## pecr (Peroxisomal trans-2-enoyl-CoA reductase), Danio rerio [Q567C7]

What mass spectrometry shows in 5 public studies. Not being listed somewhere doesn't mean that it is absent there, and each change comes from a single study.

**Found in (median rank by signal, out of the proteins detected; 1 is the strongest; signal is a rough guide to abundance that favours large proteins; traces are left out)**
* ventricle	#740 of 5000 (1 study)
* gastrointestinal tract	#500 of 1700 (1 study)
* atrium	#1100 of 5300 (1 study)
* liver	#1300 of 5200 (1 study)
* larval trunk	#3600 of 6800 (1 study)
* PAC2 cells	#4200 of 6400 (1 study)